## Proteome of human neuroepithelial stem cell cultures after 30 days of differentiation (1 to 321 of 3212)

Neuroepithelial stem cells from human developing neocortex were differentiated toward cortical neurons and sampled after 30 days. This is an early point in a four-month time course that tracks how metabolism is rewired as progenitors mature into neurons.

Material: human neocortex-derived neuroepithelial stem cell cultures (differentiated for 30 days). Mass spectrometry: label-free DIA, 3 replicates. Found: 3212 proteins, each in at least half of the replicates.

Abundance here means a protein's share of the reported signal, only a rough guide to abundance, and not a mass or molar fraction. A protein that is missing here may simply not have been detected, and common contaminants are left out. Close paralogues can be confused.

| Rank | Symbol | Protein | Amount (%) |
| --- | --- | --- | --- |
| 1 | VIM | Vimentin | 1.2 |
| 2 | ATP5F1A | ATP synthase F(1) complex subunit alpha, mitochondrial | 0.94 |
| 3 | UCHL1 | Ubiquitin carboxyl-terminal hydrolase isozyme L1 | 0.71 |
| 4 | CAPS | Calcyphosin | 0.71 |
| 5 | CKB | Creatine kinase B-type | 0.69 |
| 6 | H4C1 | Histone H4 | 0.67 |
| 7 | ENO1 | Alpha-enolase | 0.63 |
| 8 | GAPDH | Glyceraldehyde-3-phosphate dehydrogenase | 0.61 |
| 9 | HSP90AB1 | Heat shock protein HSP 90-beta | 0.54 |
| 10 | TKT | Transketolase | 0.54 |
| 11 | HSPA8 | Heat shock cognate 71 kDa protein | 0.54 |
| 12 | FHL1 | Four and a half LIM domains protein 1 | 0.52 |
| 13 | PKM | Pyruvate kinase PKM | 0.51 |
| 14 | HSPE1 | 10 kDa heat shock protein, mitochondrial | 0.5 |
| 15 | ANXA5 | Annexin A5 | 0.49 |
| 16 | ATP5F1B | ATP synthase F(1) complex subunit beta, mitochondrial | 0.47 |
| 17 | TPI1 | Triosephosphate isomerase | 0.46 |
| 18 | LDHB | L-lactate dehydrogenase B chain | 0.46 |
| 19 | FABP7 | Fatty acid-binding protein, brain | 0.45 |
| 20 | PRDX1 | Peroxiredoxin-1 | 0.45 |
| 21 | PARK7 | Parkinson disease protein 7 | 0.44 |
| 22 | PRDX6 | Peroxiredoxin-6 | 0.44 |
| 23 | HNRNPK | Heterogeneous nuclear ribonucleoprotein K | 0.41 |
| 24 | HSP90B1 | Endoplasmin | 0.41 |
| 25 | RAN | GTP-binding nuclear protein Ran | 0.4 |
| 26 | DPYSL2 | Dihydropyrimidinase-related protein 2 | 0.39 |
| 27 | SLC25A3 | Solute carrier family 25 member 3 | 0.38 |
| 28 | HNRNPA2B1 | Heterogeneous nuclear ribonucleoproteins A2/B1 | 0.38 |
| 29 | PGD | 6-phosphogluconate dehydrogenase, decarboxylating | 0.37 |
| 30 | MDH2 | Malate dehydrogenase, mitochondrial | 0.37 |
| 31 | YWHAZ | 14-3-3 protein zeta/delta | 0.34 |
| 32 | TUFM | Elongation factor Tu, mitochondrial | 0.33 |
| 33 | ANXA2 | Annexin A2 | 0.33 |
| 34 | HSP90AB3P | Putative heat shock protein HSP 90-beta-3 | 0.32 |
| 35 | TUBB | Tubulin beta chain | 0.32 |
| 36 | H1-5 | Histone H1.5 | 0.32 |
| 37 | FLNA | Filamin-A | 0.31 |
| 38 | HSP90AA1 | Heat shock protein HSP 90-alpha | 0.3 |
| 39 | IDH2 | Isocitrate dehydrogenase [NADP], mitochondrial | 0.3 |
| 40 | PEBP1 | Phosphatidylethanolamine-binding protein 1 | 0.3 |
| 41 | PFN2 | Profilin-2 | 0.29 |
| 42 | PPIB | Peptidyl-prolyl cis-trans isomerase B | 0.29 |
| 43 | LMNA | Prelamin-A/C | 0.29 |
| 44 | HADHB | Trifunctional enzyme subunit beta, mitochondrial | 0.29 |
| 45 | ASAH1 | Acid ceramidase | 0.29 |
| 46 | UBA1 | Ubiquitin-like modifier-activating enzyme 1 | 0.29 |
| 47 | MDH1 | Malate dehydrogenase, cytoplasmic | 0.28 |
| 48 | HSPA5 | Endoplasmic reticulum chaperone BiP | 0.28 |
| 49 | VDAC2 | Non-selective voltage-gated ion channel VDAC2 | 0.28 |
| 50 | PRDX2 | Peroxiredoxin-2 | 0.28 |
| 51 | EEF2 | Elongation factor 2 | 0.28 |
| 52 | HSPA9 | Stress-70 protein, mitochondrial | 0.28 |
| 53 | VDAC1 | Non-selective voltage-gated ion channel VDAC1 | 0.27 |
| 54 | DDAH1 | N(G),N(G)-dimethylarginine dimethylaminohydrolase 1 | 0.27 |
| 55 | HSPD1 | 60 kDa heat shock protein, mitochondrial | 0.27 |
| 56 | PDIA4 | Protein disulfide-isomerase A4 | 0.27 |
| 57 | YWHAE | 14-3-3 protein epsilon | 0.26 |
| 58 | HK1 | Hexokinase-1 | 0.26 |
| 59 | HNRNPC | Heterogeneous nuclear ribonucleoproteins C1/C2 | 0.26 |
| 60 | CLTC | Clathrin heavy chain 1 | 0.25 |
| 61 | GLUD1 | Glutamate dehydrogenase 1, mitochondrial | 0.25 |
| 62 | SOD1 | Superoxide dismutase [Cu-Zn] | 0.25 |
| 63 | HNRNPCL2 | Heterogeneous nuclear ribonucleoprotein C-like 2 | 0.25 |
| 64 | DPYSL3 | Dihydropyrimidinase-related protein 3 | 0.25 |
| 65 | RPS3 | Small ribosomal subunit protein uS3 | 0.25 |
| 66 | CTSD | Cathepsin D | 0.24 |
| 67 | PSAP | Prosaposin | 0.24 |
| 68 | RAB33B | Ras-related protein Rab-33B | 0.24 |
| 69 | ALDH9A1 | 4-trimethylaminobutyraldehyde dehydrogenase | 0.24 |
| 70 | EPHX1 | Epoxide hydrolase 1 | 0.23 |
| 71 | RAB15 | Ras-related protein Rab-15 | 0.23 |
| 72 | EEF1G | Elongation factor 1-gamma | 0.23 |
| 73 | ANXA6 | Annexin A6 | 0.22 |
| 74 | TPPP3 | Tubulin polymerization-promoting protein family member 3 | 0.22 |
| 75 | SRSF1 | Serine/arginine-rich splicing factor 1 | 0.22 |
| 76 | HNRNPD | Heterogeneous nuclear ribonucleoprotein D0 | 0.22 |
| 77 | ALDH7A1 | Alpha-aminoadipic semialdehyde dehydrogenase | 0.22 |
| 78 | RPSA | Small ribosomal subunit protein uS2 | 0.21 |
| 79 | RPL22 | Large ribosomal subunit protein eL22 | 0.21 |
| 80 | GDI1 | Rab GDP dissociation inhibitor alpha | 0.21 |
| 81 | VCP | Transitional endoplasmic reticulum ATPase | 0.21 |
| 82 | RUVBL2 | RuvB-like 2 | 0.21 |
| 83 | RPL18 | Large ribosomal subunit protein eL18 | 0.21 |
| 84 | ANXA1 | Annexin A1 | 0.2 |
| 85 | RAB7A | Ras-related protein Rab-7a | 0.2 |
| 86 | SCARB2 | Lysosome membrane protein 2 | 0.2 |
| 87 | NCL | Nucleolin | 0.2 |
| 88 | GNB1 | Guanine nucleotide-binding protein G(I)/G(S)/G(T) subunit beta-1 | 0.2 |
| 89 | YWHAQ | 14-3-3 protein theta | 0.2 |
| 90 | GSTP1 | Glutathione S-transferase P | 0.2 |
| 91 | RAB35 | Ras-related protein Rab-35 | 0.2 |
| 92 | ALDOA | Fructose-bisphosphate aldolase A | 0.19 |
| 93 | HSP90B2P | Putative endoplasmin-like protein | 0.19 |
| 94 | GOT2 | Aspartate aminotransferase, mitochondrial | 0.19 |
| 95 | ACO2 | Aconitate hydratase, mitochondrial | 0.19 |
| 96 | PLD3 | 5'-3' exonuclease PLD3 | 0.19 |
| 97 | RPS2 | Small ribosomal subunit protein uS5 | 0.18 |
| 98 | CALM1 | Calmodulin-1 | 0.18 |
| 99 | LAMP1 | Lysosome-associated membrane glycoprotein 1 | 0.18 |
| 100 | GANAB | Neutral alpha-glucosidase AB | 0.18 |
| 101 | TALDO1 | Transaldolase | 0.18 |
| 102 | RPL27A | Large ribosomal subunit protein uL15 | 0.18 |
| 103 | PTGES3 | Prostaglandin E synthase 3 | 0.18 |
| 104 | ETFB | Electron transfer flavoprotein subunit beta | 0.18 |
| 105 | MAPK1 | Mitogen-activated protein kinase 1 | 0.18 |
| 106 | CRMP1 | Dihydropyrimidinase-related protein 1 | 0.17 |
| 107 | ABAT | 4-aminobutyrate aminotransferase, mitochondrial | 0.17 |
| 108 | CTSB | Cathepsin B | 0.17 |
| 109 | PSAT1 | Phosphoserine aminotransferase | 0.17 |
| 110 | TUBB2B | Tubulin beta-2B chain | 0.17 |
| 111 | PGK1 | Phosphoglycerate kinase 1 | 0.17 |
| 112 | SERPINH1 | Serpin H1 | 0.17 |
| 113 | ACAA2 | 3-ketoacyl-CoA thiolase, mitochondrial | 0.17 |
| 114 | MIF | Macrophage migration inhibitory factor | 0.17 |
| 115 | MACROH2A1 | Core histone macro-H2A.1 | 0.17 |
| 116 | TUBB4B | Tubulin beta-4B chain | 0.17 |
| 117 | NES | Nestin | 0.17 |
| 118 | IVD | Isovaleryl-CoA dehydrogenase, mitochondrial | 0.17 |
| 119 | HNRNPU | Heterogeneous nuclear ribonucleoprotein U | 0.17 |
| 120 | CFL1 | Cofilin-1 | 0.17 |
| 121 | UQCRC1 | Cytochrome b-c1 complex subunit 1, mitochondrial | 0.16 |
| 122 | ST13 | Hsc70-interacting protein | 0.16 |
| 123 | ECH1 | Delta(3,5)-Delta(2,4)-dienoyl-CoA isomerase, mitochondrial | 0.16 |
| 124 | VDAC3 | Non-selective voltage-gated ion channel VDAC3 | 0.16 |
| 125 | SLC25A5 | ADP/ATP translocase 2 | 0.16 |
| 126 | PPIA | Peptidyl-prolyl cis-trans isomerase A | 0.16 |
| 127 | TXN | Thioredoxin | 0.16 |
| 128 | CS | Citrate synthase, mitochondrial | 0.16 |
| 129 | RPS14 | Small ribosomal subunit protein uS11 | 0.15 |
| 130 | GNS | N-acetylglucosamine-6-sulfatase | 0.15 |
| 131 | AK1 | Adenylate kinase isoenzyme 1 | 0.15 |
| 132 | ACADVL | Very long-chain specific acyl-CoA dehydrogenase, mitochondrial | 0.15 |
| 133 | RUVBL1 | RuvB-like 1 | 0.15 |
| 134 | RPN2 | Dolichyl-diphosphooligosaccharide--protein glycosyltransferase subunit 2 | 0.15 |
| 135 | PRDX5 | Peroxiredoxin-5, mitochondrial | 0.15 |
| 136 | PDIA3 | Protein disulfide-isomerase A3 | 0.15 |
| 137 | EZR | Ezrin | 0.15 |
| 138 | MARCKS | Myristoylated alanine-rich C-kinase substrate | 0.15 |
| 139 | MAP1B | Microtubule-associated protein 1B | 0.15 |
| 140 | ANP32A | Acidic leucine-rich nuclear phosphoprotein 32 family member A | 0.15 |
| 141 | PFN1 | Profilin-1 | 0.15 |
| 142 | NPC2 | NPC intracellular cholesterol transporter 2 | 0.15 |
| 143 | GNAI2 | Guanine nucleotide-binding protein G(i) subunit alpha-2 | 0.14 |
| 144 | PSMA4 | Proteasome subunit alpha type-4 | 0.14 |
| 145 | SUB1 | Activated RNA polymerase II transcriptional coactivator p15 | 0.14 |
| 146 | BSG | Basigin | 0.14 |
| 147 | HNRNPA3 | Heterogeneous nuclear ribonucleoprotein A3 | 0.14 |
| 148 | CCT3 | T-complex protein 1 subunit gamma | 0.14 |
| 149 | YWHAG | 14-3-3 protein gamma | 0.14 |
| 150 | PI15 | Peptidase inhibitor 15 | 0.14 |
| 151 | HADHA | Trifunctional enzyme subunit alpha, mitochondrial | 0.14 |
| 152 | ELAVL1 | ELAV-like protein 1 | 0.13 |
| 153 | RPS6 | Small ribosomal subunit protein eS6 | 0.13 |
| 154 | GNA13 | Guanine nucleotide-binding protein subunit alpha-13 | 0.13 |
| 155 | RPL6 | Large ribosomal subunit protein eL6 | 0.13 |
| 156 | DECR1 | 2,4-dienoyl-CoA reductase [(3E)-enoyl-CoA-producing], mitochondrial | 0.13 |
| 157 | PLEC | Plectin | 0.13 |
| 158 | RPS12 | Small ribosomal subunit protein eS12 | 0.13 |
| 159 | PHB2 | Prohibitin-2 | 0.13 |
| 160 | XPNPEP3 | Xaa-Pro aminopeptidase 3 | 0.13 |
| 161 | CCT8 | T-complex protein 1 subunit theta | 0.13 |
| 162 | RPS9 | Small ribosomal subunit protein uS4 | 0.13 |
| 163 | RPLP0 | Large ribosomal subunit protein uL10 | 0.13 |
| 164 | CAT | Catalase | 0.13 |
| 165 | GNB2 | Guanine nucleotide-binding protein G(I)/G(S)/G(T) subunit beta-2 | 0.13 |
| 166 | RPS18 | Small ribosomal subunit protein uS13 | 0.13 |
| 167 | GNA12 | Guanine nucleotide-binding protein subunit alpha-12 | 0.13 |
| 168 | TRAP1 | Heat shock protein 75 kDa, mitochondrial | 0.13 |
| 169 | SRI | Sorcin | 0.13 |
| 170 | RPL7 | Large ribosomal subunit protein uL30 | 0.13 |
| 171 | SLC25A4 | ADP/ATP translocase 1 | 0.13 |
| 172 | NHERF1 | Na(+)/H(+) exchange regulatory cofactor NHE-RF1 | 0.12 |
| 173 | MAP4 | Microtubule-associated protein 4 | 0.12 |
| 174 | CANX | Calnexin | 0.12 |
| 175 | PHB1 | Prohibitin 1 | 0.12 |
| 176 | GNAO1 | Guanine nucleotide-binding protein G(o) subunit alpha | 0.12 |
| 177 | HSPA1B | Heat shock 70 kDa protein 1B | 0.12 |
| 178 | RPS20 | Small ribosomal subunit protein uS10 | 0.12 |
| 179 | RPL30 | Large ribosomal subunit protein eL30 | 0.12 |
| 180 | DSTN | Destrin | 0.12 |
| 181 | DYNC1H1 | Cytoplasmic dynein 1 heavy chain 1 | 0.12 |
| 182 | DPP7 | Dipeptidyl peptidase 2 | 0.12 |
| 183 | MYL6 | Myosin light polypeptide 6 | 0.12 |
| 184 | PSMA7 | Proteasome subunit alpha type-7 | 0.12 |
| 185 | ATP2A2 | Sarcoplasmic/endoplasmic reticulum calcium ATPase 2 | 0.12 |
| 186 | TPM3 | Tropomyosin alpha-3 chain | 0.12 |
| 187 | RPN1 | Dolichyl-diphosphooligosaccharide--protein glycosyltransferase subunit 1 | 0.12 |
| 188 | UBE2N | Ubiquitin-conjugating enzyme E2 N | 0.12 |
| 189 | HSD17B10 | 3-hydroxyacyl-CoA dehydrogenase type-2 | 0.12 |
| 190 | RPL18A | Large ribosomal subunit protein eL20 | 0.12 |
| 191 | SFXN1 | Sideroflexin-1 | 0.12 |
| 192 | PSMB1 | Proteasome subunit beta type-1 | 0.12 |
| 193 | ILF2 | Interleukin enhancer-binding factor 2 | 0.11 |
| 194 | PCBP1 | Poly(rC)-binding protein 1 | 0.11 |
| 195 | RPS15A | Small ribosomal subunit protein uS8 | 0.11 |
| 196 | CAND1 | Cullin-associated NEDD8-dissociated protein 1 | 0.11 |
| 197 | FSCN1 | Fascin | 0.11 |
| 198 | SCRN1 | Secernin-1 | 0.11 |
| 199 | ATP1A2 | Sodium/potassium-transporting ATPase subunit alpha-2 | 0.11 |
| 200 | RPS3A | Small ribosomal subunit protein eS1 | 0.11 |
| 201 | RPS25 | Small ribosomal subunit protein eS25 | 0.11 |
| 202 | RPL8 | Large ribosomal subunit protein uL2 | 0.11 |
| 203 | ATP5F1C | ATP synthase F(1) complex subunit gamma, mitochondrial | 0.11 |
| 204 | FDXR | NADPH:adrenodoxin oxidoreductase, mitochondrial | 0.11 |
| 205 | SRSF7 | Serine/arginine-rich splicing factor 7 | 0.11 |
| 206 | SFPQ | Splicing factor, proline- and glutamine-rich | 0.11 |
| 207 | YWHAB | 14-3-3 protein beta/alpha | 0.11 |
| 208 | PSMB6 | Proteasome subunit beta type-6 | 0.11 |
| 209 | DHX9 | ATP-dependent RNA helicase A | 0.11 |
| 210 | LMNB1 | Lamin-B1 | 0.11 |
| 211 | TCP1 | T-complex protein 1 subunit alpha | 0.11 |
| 212 | RPL13 | Large ribosomal subunit protein eL13 | 0.11 |
| 213 | RPL10A | Large ribosomal subunit protein uL1 | 0.11 |
| 214 | EEF1D | Elongation factor 1-delta | 0.11 |
| 215 | KHSRP | Far upstream element-binding protein 2 | 0.11 |
| 216 | CBR1 | Carbonyl reductase [NADPH] 1 | 0.11 |
| 217 | HNRNPM | Heterogeneous nuclear ribonucleoprotein M | 0.11 |
| 218 | DCLK1 | Serine/threonine-protein kinase DCLK1 | 0.11 |
| 219 | NUDC | Nuclear migration protein nudC | 0.11 |
| 220 | PBXIP1 | Pre-B-cell leukemia transcription factor-interacting protein 1 | 0.11 |
| 221 | ALDH3A2 | Aldehyde dehydrogenase family 3 member A2 | 0.11 |
| 222 | HSPB1 | Heat shock protein beta-1 | 0.11 |
| 223 | CLU | Clusterin | 0.11 |
| 224 | TBCB | Tubulin-folding cofactor B | 0.1 |
| 225 | DDOST | Dolichyl-diphosphooligosaccharide--protein glycosyltransferase 48 kDa subunit | 0.1 |
| 226 | CCT7 | T-complex protein 1 subunit eta | 0.1 |
| 227 | SSB | Lupus La protein | 0.1 |
| 228 | CCT4 | T-complex protein 1 subunit delta | 0.1 |
| 229 | STIP1 | Stress-induced-phosphoprotein 1 | 0.1 |
| 230 | RNH1 | Ribonuclease inhibitor | 0.1 |
| 231 | RPS16 | Small ribosomal subunit protein uS9 | 0.1 |
| 232 | MSN | Moesin | 0.1 |
| 233 | CALR | Calreticulin | 0.099 |
| 234 | H2AZ2 | Histone H2A.V | 0.099 |
| 235 | NNT | NAD(P) transhydrogenase, mitochondrial | 0.099 |
| 236 | PAFAH1B3 | Platelet-activating factor acetylhydrolase IB subunit alpha1 | 0.098 |
| 237 | RPL27 | Large ribosomal subunit protein eL27 | 0.098 |
| 238 | MT-CO2 | Cytochrome c oxidase subunit 2 | 0.098 |
| 239 | ALDH2 | Aldehyde dehydrogenase, mitochondrial | 0.097 |
| 240 | RPL12 | Large ribosomal subunit protein uL11 | 0.097 |
| 241 | PHGDH | D-3-phosphoglycerate dehydrogenase | 0.097 |
| 242 | PRDX3 | Thioredoxin-dependent peroxide reductase, mitochondrial | 0.097 |
| 243 | SCCPDH | Saccharopine dehydrogenase-like oxidoreductase | 0.097 |
| 244 | HINT1 | Adenosine 5'-monophosphoramidase HINT1 | 0.097 |
| 245 | HADH | Hydroxyacyl-coenzyme A dehydrogenase, mitochondrial | 0.096 |
| 246 | EEF1A1 | Elongation factor 1-alpha 1 | 0.095 |
| 247 | EIF4A1 | Eukaryotic initiation factor 4A-I | 0.095 |
| 248 | PSMA8 | Proteasome subunit alpha-type 8 | 0.095 |
| 249 | HNRNPDL | Heterogeneous nuclear ribonucleoprotein D-like | 0.095 |
| 250 | AHCY | Adenosylhomocysteinase | 0.094 |
| 251 | AHSA1 | Activator of 90 kDa heat shock protein ATPase homolog 1 | 0.093 |
| 252 | IMMT | MICOS complex subunit MIC60 | 0.093 |
| 253 | SYNM | Synemin | 0.092 |
| 254 | PGLS | 6-phosphogluconolactonase | 0.092 |
| 255 | AKR7A2 | Aflatoxin B1 aldehyde reductase member 2 | 0.092 |
| 256 | FUBP1 | Far upstream element-binding protein 1 | 0.092 |
| 257 | NIPSNAP2 | Protein NipSnap homolog 2 | 0.092 |
| 258 | TFG | Protein TFG | 0.091 |
| 259 | PC | Pyruvate carboxylase, mitochondrial | 0.091 |
| 260 | SEPTIN2 | Septin-2 | 0.09 |
| 261 | GNAS | Guanine nucleotide-binding protein G(s) subunit alpha isoforms XLas | 0.09 |
| 262 | RPL24 | Large ribosomal subunit protein eL24 | 0.09 |
| 263 | TAGLN2 | Transgelin-2 | 0.09 |
| 264 | ARPC4 | Actin-related protein 2/3 complex subunit 4 | 0.089 |
| 265 | GLO1 | Lactoylglutathione lyase | 0.089 |
| 266 | PRMT1 | Protein arginine N-methyltransferase 1 | 0.089 |
| 267 | ACADM | Medium-chain specific acyl-CoA dehydrogenase, mitochondrial | 0.088 |
| 268 | AKR1B1 | Aldo-keto reductase family 1 member B1 | 0.088 |
| 269 | RPS8 | Small ribosomal subunit protein eS8 | 0.088 |
| 270 | HEXA | Beta-hexosaminidase subunit alpha | 0.088 |
| 271 | SCP2 | Sterol carrier protein 2 | 0.087 |
| 272 | VPS35 | Vacuolar protein sorting-associated protein 35 | 0.086 |
| 273 | MAP2 | Microtubule-associated protein 2 | 0.086 |
| 274 | H1-10 | Histone H1.10 | 0.086 |
| 275 | PGAM1 | Phosphoglycerate mutase 1 | 0.086 |
| 276 | ENO2 | Gamma-enolase | 0.085 |
| 277 | ITGA2 | Integrin alpha-2 | 0.085 |
| 278 | SGSH | N-sulphoglucosamine sulphohydrolase | 0.084 |
| 279 | WDR1 | WD repeat-containing protein 1 | 0.084 |
| 280 | P4HB | Protein disulfide-isomerase | 0.084 |
| 281 | NAGA | Alpha-N-acetylgalactosaminidase | 0.084 |
| 282 | CCT5 | T-complex protein 1 subunit epsilon | 0.083 |
| 283 | HP1BP3 | Heterochromatin protein 1-binding protein 3 | 0.083 |
| 284 | SLC25A1 | Tricarboxylate transport protein, mitochondrial | 0.083 |
| 285 | CNDP2 | Cytosolic non-specific dipeptidase | 0.083 |
| 286 | ALDH6A1 | Methylmalonate-semialdehyde/malonate-semialdehyde dehydrogenase [acylating], mitochondrial | 0.083 |
| 287 | ERP29 | Endoplasmic reticulum resident protein 29 | 0.082 |
| 288 | ESD | S-formylglutathione hydrolase | 0.082 |
| 289 | PDIA6 | Protein disulfide-isomerase A6 | 0.082 |
| 290 | PSMA6 | Proteasome subunit alpha type-6 | 0.081 |
| 291 | GPM6A | Neuronal membrane glycoprotein M6-a | 0.081 |
| 292 | LGALS1 | Galectin-1 | 0.08 |
| 293 | XRCC6 | X-ray repair cross-complementing protein 6 | 0.08 |
| 294 | RPL7A | Large ribosomal subunit protein eL8 | 0.08 |
| 295 | RPS13 | Small ribosomal subunit protein uS15 | 0.08 |
| 296 | RPL31 | Large ribosomal subunit protein eL31 | 0.08 |
| 297 | RPL11 | Large ribosomal subunit protein uL5 | 0.079 |
| 298 | MAPRE3 | Microtubule-associated protein RP/EB family member 3 | 0.079 |
| 299 | ILF3 | Interleukin enhancer-binding factor 3 | 0.079 |
| 300 | HSD17B4 | Peroxisomal multifunctional enzyme type 2 | 0.078 |
| 301 | SND1 | Staphylococcal nuclease domain-containing protein 1 | 0.078 |
| 302 | ACAT1 | Acetyl-CoA acetyltransferase, mitochondrial | 0.078 |
| 303 | EIF4A3 | Eukaryotic initiation factor 4A-III | 0.077 |
| 304 | RPS26 | Small ribosomal subunit protein eS26 | 0.077 |
| 305 | RPL5 | Large ribosomal subunit protein uL18 | 0.076 |
| 306 | RPS5 | Small ribosomal subunit protein uS7 | 0.076 |
| 307 | ARF4 | ADP-ribosylation factor 4 | 0.076 |
| 308 | DDX1 | ATP-dependent RNA helicase DDX1 | 0.075 |
| 309 | RPL19 | Large ribosomal subunit protein eL19 | 0.075 |
| 310 | ALDH4A1 | Delta-1-pyrroline-5-carboxylate dehydrogenase, mitochondrial | 0.075 |
| 311 | GM2A | Ganglioside GM2 activator | 0.075 |
| 312 | HSDL2 | Hydroxysteroid dehydrogenase-like protein 2 | 0.075 |
| 313 | ARHGDIA | Rho GDP-dissociation inhibitor 1 | 0.075 |
| 314 | ADH5 | Alcohol dehydrogenase class-3 | 0.075 |
| 315 | RPS4X | Small ribosomal subunit protein eS4, X isoform | 0.074 |
| 316 | MACROH2A2 | Core histone macro-H2A.2 | 0.074 |
| 317 | HSD17B8 | (3R)-3-hydroxyacyl-CoA dehydrogenase | 0.074 |
| 318 | IDH3A | Isocitrate dehydrogenase [NAD] subunit alpha, mitochondrial | 0.074 |
| 319 | WLS | Protein wntless homolog | 0.074 |
| 320 | CLIC1 | Chloride intracellular channel protein 1 | 0.074 |
| 321 | ETFA | Electron transfer flavoprotein subunit alpha, mitochondrial | 0.074 |

ATP synthase alpha is the second most abundant protein, and other mitochondrial proteins rank high, including HSPE1, MDH2, IDH2, HADHB and TUFM. Neuronal UCHL1 and brain creatine kinase sit near vimentin at the top. The cultures are mixed and still contain progenitor and glial proteins such as FABP7.